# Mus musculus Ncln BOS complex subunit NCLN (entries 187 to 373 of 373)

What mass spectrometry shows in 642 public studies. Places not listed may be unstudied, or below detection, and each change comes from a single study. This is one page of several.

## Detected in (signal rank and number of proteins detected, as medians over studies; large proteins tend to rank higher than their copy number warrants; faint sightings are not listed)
• neural stem cells: no. 1700 of 4000 (3 studies, 1600 to 3700)
• astrocytes: no. 2300 of 6800 (2 studies, 1700 to 2800)
• T-cell blasts: no. 1800 of 4100 (1 study)
• skin fibroblasts: no. 2000 of 5400 (1 study)
• lung: no. 2200 of 6300 (14 studies, middle half 1800 to 2900)
• primary hepatocytes: no. 2000 of 4900 (2 studies, 1300 to 2600)
• mIMCD-3 cells: no. 1900 of 4700 (1 study)
• superior mesenteric artery: no. 1400 of 2400 (1 study)
• BV-2 cells: no. 2200 of 6200 (3 studies, 1500 to 2200)
• gastruloids: no. 2000 of 5000 (1 study)
• spermatogonia: no. 2400 of 7300 (1 study)
• spleen: no. 2300 of 6600 (11 studies, middle half 2200 to 2600)
• head: no. 2200 of 5800 (1 study)
• spinal cord: no. 2100 of 5300 (2 studies, 1700 to 2500)
• lung tumor-derived cells: no. 1200 of 1800 (1 study)
• skeletal muscle: no. 1700 of 3500 (12 studies, middle half 1400 to 2100)
• alveolar macrophages: no. 1900 of 4000 (1 study)
• cortex: no. 2200 of 5400 (2 studies, 1900 to 2400)
• naive CD4+ T cells: no. 1800 of 3800 (3 studies, 1500 to 2700)
• soleus muscle: no. 2100 of 5000 (3 studies, 1300 to 2500)
• sciatic nerve: no. 2400 of 6400 (5 studies, 1200 to 3100)
• left ventricle: no. 2100 of 4800 (5 studies, 1100 to 2900)
• 2-cell embryo: no. 1400 of 2200 (1 study)
• retinal progenitor cells: no. 2100 of 4700 (1 study)
• nucleus pulposus: no. 2000 of 4300 (1 study)
• hypothalamus: no. 2400 of 6300 (5 studies, 2100 to 3000)
• cultured hippocampal neurons: no. 2000 of 4400 (1 study)
• γδT17 cells: no. 2400 of 6100 (1 study)
• brainstem: no. 2100 of 5000 (2 studies, 1700 to 2600)
• heart: no. 2100 of 4600 (17 studies, middle half 1800 to 2300)
• dentate gyrus: no. 1900 of 3800 (2 studies, 1500 to 2200)
• brain: no. 2300 of 5800 (32 studies, middle half 1800 to 2600)
• embryonic cerebral cortex: no. 2400 of 6200 (2 studies, 1500 to 3400)
• thalamus: no. 2900 of 8800 (1 study)
• circle of Willis: no. 2000 of 4000 (1 study)
• activated B cells: no. 2700 of 7800 (2 studies, 2300 to 3200)
• diaphragm: no. 2400 of 6100 (1 study)
• T cells: no. 2600 of 6800 (2 studies, 2100 to 3000)
• Hoxb8-FL cells: no. 1600 of 2600 (1 study)
• aorta: no. 2100 of 4400 (3 studies, 1900 to 3000)
• RAW264.7 cells (Mus musculus with Streptococcus suis): no. 1700 of 2800 (1 study)
• intestine: no. 2800 of 7600 (3 studies, 1700 to 3200)
• macrophages: no. 2400 of 5500 (2 studies, 1200 to 3600)
• lymph node T cells: no. 2700 of 7000 (1 study)
• MutuDC cells: no. 2600 of 6400 (1 study)
• lens: no. 1800 of 3100 (2 studies, 1700 to 1900)
• blood basophils: no. 2000 of 3700 (1 study)
• prefrontal cortex: no. 2500 of 5600 (4 studies, 2000 to 2500)
• right ventricle: no. 2300 of 4900 (3 studies, 1400 to 2900)
• prostate: no. 1800 of 3100 (2 studies, 1800 to 1900)
• Th17 cells: no. 2600 of 6000 (1 study)
• mast cells: no. 2700 of 6600 (1 study)
• hippocampus: no. 2400 of 5000 (28 studies, middle half 2000 to 2600)
• forepaw: no. 2000 of 3500 (1 study)
• cerebral cortex: no. 2400 of 5000 (13 studies, middle half 2000 to 2900)
• lung fibroblasts: no. 2900 of 7100 (1 study)
• CD4+ T cells: no. 2900 of 7100 (6 studies, 2500 to 3300)
• olfactory bulb: no. 2500 of 5200 (2 studies, 1700 to 3400)
• corpus callosum: no. 2500 of 5100 (2 studies, 2300 to 2800)
• neuroblastoma tumor: no. 3200 of 8200 (2 studies, 2400 to 4100)
• pre-B cells: no. 2000 of 3100 (1 study)
• peritoneal mast cells: no. 2500 of 4700 (1 study)
• striatum: no. 2900 of 6500 (5 studies, 2200 to 3600)
• activated splenocytes: no. 2600 of 5000 (1 study)
• cecum: no. 2400 of 4200 (1 study)
• spleen B cells: no. 2900 of 5900 (2 studies, 2600 to 3100)
• submandibular gland: no. 2400 of 3900 (1 study)
• B cells: no. 3200 of 6800 (2 studies, 3000 to 3400)
• lung neutrophils: no. 2500 of 4000 (2 studies)
• preCFU-E bone marrow progenitors: no. 2700 of 4400 (1 study)
• kidney medullary cells: no. 2600 of 4200 (1 study)
• ML-1 cells: no. 3400 of 7000 (1 study)
• full-grown oocytes: no. 2500 of 3800 (2 studies, 2300 to 2700)
• sublingual gland: no. 2600 of 3900 (1 study)
• CGR8 cells: no. 3300 of 6000 (1 study)
• natural killer cells: no. 3000 of 4600 (1 study)
• peritoneal exudate cells: no. 3000 of 4700 (1 study)
• pluripotent stem cells: no. 3700 of 7000 (1 study)
• midbrain: no. 3200 of 5100 (1 study)
• neocortex: no. 3300 of 5100 (1 study)
• marginal zone B cells: no. 3300 of 4900 (1 study)
• splenic marginal zone B cells: no. 3300 of 4900 (1 study)
• mini-oocytes: no. 3900 of 6000 (1 study)
• E0771 cells: no. 3900 of 6000 (1 study)
• mammary xenograft tumor (Homo sapiens with Mus musculus): no. 5600 of 8300 (1 study)

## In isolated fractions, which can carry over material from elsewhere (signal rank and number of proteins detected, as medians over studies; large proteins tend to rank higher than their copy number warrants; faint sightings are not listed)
• kidney, integral membranes: no. 200 of 1700 (1 study)
• intestine, integral membranes: no. 210 of 1900 (1 study)
• J774 macrophages, light membranes: no. 280 of 3100 (1 study)
• bone marrow, membranes: no. 490 of 8500 (1 study)
• mesothelial cells, membranes: no. 500 of 6000 (1 study)
• placenta, extracellular vesicles: no. 250 of 1200 (1 study)
• GT1-7 cells, light organelle pellet: no. 420 of 3500 (1 study)
• spleen, integral membranes: no. 340 of 2200 (1 study)
• adipocytes, extracellular vesicles: no. 310 of 1800 (1 study)
• lung, integral membranes: no. 360 of 2200 (1 study)
• retina, membranes: no. 510 of 4200 (1 study)
• lung, extracellular vesicles: no. 430 of 2600 (1 study)
• GT1-7 cells, mitochondria: no. 520 of 3400 (1 study)
• retina photoreceptor segments, photoreceptor segments: no. 510 of 3000 (1 study)
• intestinal organoids, mitochondria: no. 500 of 2700 (1 study)
• urinary bladder, integral membranes: no. 440 of 1800 (1 study)
• hepatic stellate cells, membranes: no. 640 of 3900 (1 study)
• small intestinal epithelial cells, membranes: no. 870 of 6400 (1 study)
• brain, pericentric heterochromatin: no. 620 of 2800 (1 study)
• retina outer nuclear layer, outer nuclear layer: no. 680 of 3200 (1 study)
• brain, membranes: no. 800 of 4300 (2 studies, 640 to 950)
• tail tendon, soluble fraction: no. 630 of 2600 (1 study)
• embryonic fibroblasts, membranes: no. 760 of 3700 (1 study)
• liver, mitochondria: no. 630 of 2400 (3 studies, 480 to 670)
• primary hepatocytes, insoluble fraction: no. 600 of 2200 (1 study)
• forebrain, integral membranes: no. 570 of 1900 (1 study)
• embryonic stem cells, nucleus: no. 1100 of 6700 (1 study)
• brown adipocytes, mitochondria: no. 790 of 3200 (1 study)
• liver, cytoplasm: no. 1100 of 6600 (1 study)
• heart, membranes: no. 990 of 4900 (1 study)
• bone marrow-derived dendritic cells, phagosomes: no. 680 of 2300 (1 study)
• liver, nuclear extract: no. 1200 of 6500 (1 study)
• C2C12 cells, cytoplasm: no. 1200 of 6900 (1 study)
• kidney, nuclear extract: no. 1300 of 7200 (1 study)
• liver, membranes: no. 950 of 3400 (1 study)
• pancreas, soluble fraction: no. 1100 of 4000 (1 study)
• primary myoblasts, cytoplasm: no. 1100 of 3800 (1 study)
• brown adipose tissue, mitochondria: no. 1200 of 4300 (1 study)
• cortical neuron soma, soma: no. 1400 of 5800 (1 study)
• cerebral cortex, synaptosomes: no. 1700 of 6400 (2 studies, 1300 to 2000)
• hippocampus, synaptosomes: no. 2000 of 8100 (1 study)

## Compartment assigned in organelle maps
• endoplasmic reticulum and golgi apparatus: E14TG2a cells
• endoplasmic reticulum: cortical neurons

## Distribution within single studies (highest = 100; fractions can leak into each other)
• right atrium 100, left atrium 99, right ventricle 82, left ventricle 40
• kidney 100, liver 96, brain 52
• kidney 100, lung 84, thymus 27, spleen 18
• small intestine 100, stomach 97, gonadal adipose tissue 94, lung 91, down to heart 40
• dorsal root ganglion 100, paw skin 63, sciatic nerve 43, dorsal spinal cord 34
• fractions of neural stem cells: whole 100, nucleus 97, cytosol 25
• fractions of 4T1 cells: motile vesicles 100, 2800 g pellet 87, blebbisomes 72, large extracellular vesicles 26, down to small extracellular vesicles 2

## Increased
• LPS + IL-4 stimulation vs naive — primary B cells from mouse lymph nodes, activated in culture — 2.5× (n=3)
• activated vs naive — primary B cells from mouse lymph nodes — 4.2× (n=3)
• LPS and IL-4 (24 h) vs naive — CD19+ B cells sorted from lymph nodes of adult C57BL/6 mice — 2.6× (n=3)
• anti-CD40 (40 h) vs naive — B cells purified from lymph nodes of adult C57BL/6 mice — 1.5× (n=3)
• anti-CD40 + IL-4 (40 h) vs naive — B cells purified from lymph nodes of adult C57BL/6 mice — 2.7× (n=3)
• anti-IgM (40 h) vs naive — B cells purified from lymph nodes of adult C57BL/6 mice — 2.2× (n=3)
• anti-IgM + anti-CD40 (40 h) vs naive — B cells purified from lymph nodes of adult C57BL/6 mice — 2.4× (n=3); this study has 2 more such comparisons
• leukemia with homozygous mutant IL7R vs control pro/pre-B cells — sorted CD45-intermediate B220-intermediate IgM-negative pro- and pre-B cell precursors from bone marrow of mice — 2× (n=3)
• CD3/CD28 activation for 24 h vs non-stimulated, empty vector — primary CD4+ T cells from mice transduced with an empty vector — 1.9× (n=4)
• CD3/CD28 activation for 48 h vs non-stimulated, empty vector — primary CD4+ T cells from mice transduced with an empty vector — 2.2× (n=4)
• CD3/CD28 stimulation for 48 h vs not stimulated, Foxk1 knockout — CD8+ T cells from wild-type mice — 2.5× (n=4)
• CYLD-deficient vs wild-type, day 3 of reprogramming — mouse embryonic fibroblasts and early iPSC colonies during reprogramming with Yamanaka factors — 1.6× (n=3)
• Rbm20 R636Q knock-in vs wild type — NP-40 soluble fraction of left ventricles of 14-17 week old mice — 1.4× (n=6)
• IgE, IL-4 and IL-33 vs untreated — cultured primary mouse mast cells — 1.5× (n=4)
• E15.5 vs E14 — neocortex lysate of CD-1 mice — 2.2× (n=3)
• cycloheximide vs control — mouse NIH/3T3 fibroblasts — 1.6× (n=4)
• postnatal day 5 vs day 2 — oocytes isolated from mouse ovaries — 1.5× (n=6)
• 24 h 2D culture of primary hepatocytes vs whole liver — primary hepatocytes isolated from liver of adult male C57BL/6NTac mice and 2D-cultured vs liver of adult male C57BL/6NTac mice — 2.1× (n=8)

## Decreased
• rapamycin vs no rapamycin, both with anti-IgM + anti-CD40 + IL-4 — primary B cells from mouse lymph nodes, activated in culture — 1.5× (n=3)
• high-fat diet vs normal chow diet — interscapular brown adipose tissue of mice — 1.3× (n=4)
• ZNG1 mutant vs wild type, both with Beng50 — cultured mouse cells with mutant ZNG1 vs cultured mouse cells with wild-type ZNG1 — 1.7× (n=4)
• XO vs XX wild type — female 1.8 XX mouse embryonic stem cells — 1.5× (n=6)
• unilateral ureteral obstruction vs sham operation — kidney of adult mice — 1.6× (n=5)
• Slc33a1 knockout with empty vector vs Slc33a1 cDNA add-back — Slc33a1 knockout KPK mouse lung cancer cells — 1.3× (n=3)
• DEN-induced tumor vs saline-treated liver — mitochondria isolated from liver of adult C3H/HeJ mice — 2.1× (n=8)
• obese-mouse adipocyte EVs (ultracentrifugation) vs vehicle — SILAC heavy-labelled mouse MIN6 insulinoma cells — 1.6× (n=4)
• 4F mini-oocytes (day 21) vs in vivo fully grown oocytes — oocyte-like cells (mini-oocytes) induced in culture from mouse embryonic stem cells vs fully grown oocytes collected from ovaries of mice — 1.9× (n=3)
• 24 h activation with anti-CD3/CD28 vs resting, young mice — naive CD4+ T cells purified from spleens of mice — 2.2× (n=3)
• IFN-γ activation vs resting — phagosomes isolated from RAW264.7 mouse macrophages — 2.6× (n=3)
• smooth muscle-specific LRP1 knockout vs wild type — superior mesenteric artery of 14-week-old mice — 1.7× (n=4)

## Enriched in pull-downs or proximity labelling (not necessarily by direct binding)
• EU-labelled vs no-EU control, 2 h of NANOG degradation — EU-RNA click-chemistry pull-downs from mouse embryonic stem cells — quantified only in EU 2 h (n=3)
• photocatalyst CAT-S labeling vs no-catalyst control — streptavidin pull-downs of mitochondrial proximity-labeled proteins from dissociated kidney cells of healthy C57BL/6 mice — 2.4× (n=3)

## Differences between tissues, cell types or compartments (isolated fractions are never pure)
• MoVes vs small EVs — extracellular vesicles from mouse 4T1 breast cancer cells — 60× higher (n=3)
• MoVes vs large EVs — extracellular vesicles from mouse 4T1 breast cancer cells — 3.3× higher (n=3)
• brain capillary fraction vs whole brain lysate — Mus musculus — 2.5× higher (n=4)
• isolated brain endothelial cells vs full brain tissue — Mus musculus — 2.3× higher (n=4)
• dentate gyrus granule cells vs CA pyramidal cells — Mus musculus — 2× lower (n=2)
• dorsal spinal cord vs dorsal root ganglia — Mus musculus — 2.8× lower (n=6)
• kidney vs brain — Mus musculus — 1.9× higher (n=2)
• kidney vs brain — Mus musculus — 1.7× higher (n=2)
• left atrium vs left ventricle — heart tissue of mice — 2.2× higher (n=3)
• liver vs brain — Mus musculus — 1.8× higher (n=2)
• liver vs brain — Mus musculus — 1.6× higher (n=2)
• lung vs liver, ZT7 — Mus musculus nuclear extract — 2.9× lower (n=3)
• lung vs liver, ZT10 — Mus musculus nuclear extract — 2.3× lower (n=3)
• nucleus vs cytosol — mouse neural stem cells — 3.1× higher (n=4)
• pDC vs cDC1 — Mus musculus — 2.2× higher (n=4)
• preCFU-E vs preMegE, both wild type — Mus musculus — 2.3× higher (n=3)
• outer nuclear layer vs photoreceptor segments, in control mice — Mus musculus — 1.6× lower (n=6)
• TIS vs parental cell lysate — Mus musculus T-cell blasts — 3.6× lower (n=3)
• TIS vs parental cell lysate — Mus musculus T-cell blasts — 2× lower (n=3)
• exosomes vs parental cell lysate — Mus musculus T-cell blasts — 2.8× lower (n=3)